# glutamate dehydrogenase (glud1b), Danio rerio

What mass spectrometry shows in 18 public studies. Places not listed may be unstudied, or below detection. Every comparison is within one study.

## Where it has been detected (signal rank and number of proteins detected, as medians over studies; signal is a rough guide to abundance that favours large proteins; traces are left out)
- liver | #6 of 3000 (2 studies, 6 to 7)
- gut | #7 of 480 (1 study)
- sperm | #35 of 4700 (1 study)
- atrium | #57 of 5300 (1 study)
- testis | #28 of 1100 (1 study)
- ventricle | #78 of 5000 (1 study)
- larval trunk | #110 of 5700 (1 study)
- heart ventricle | #63 of 440 (1 study)
- heart | #110 of 1200 (1 study)
- heart atrium | #110 of 830 (1 study)
- larva | #150 of 1300 (1 study)
- embryo | #190 of 1500 (3 studies, 170 to 370)
- eye | #310 of 2700 (1 study)
- endothelial cells | #320 of 2000 (1 study)
- medulla oblongata | #180 of 580 (1 study)
- tectum and habenula | #200 of 720 (1 study)
- telencephalon | #280 of 700 (1 study)
- PAC2 cells | #1100 of 6400 (1 study)

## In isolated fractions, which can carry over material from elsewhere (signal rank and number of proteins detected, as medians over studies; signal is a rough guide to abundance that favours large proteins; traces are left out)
- skeletal muscle, mitochondria | #59 of 1100 (1 study)
- retina photoreceptors, outer segments | #83 of 1000 (1 study)
- heart ventricle, half-decellularized extracellular matrix | #69 of 370 (1 study)
- heart ventricle, decellularized extracellular matrix | #71 of 360 (1 study)

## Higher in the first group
- day 28 (late stationary phase) vs day 4 (early exponential phase) [zebrafish PAC2 embryonic cell line cultured cells]: 1.6× (n=3)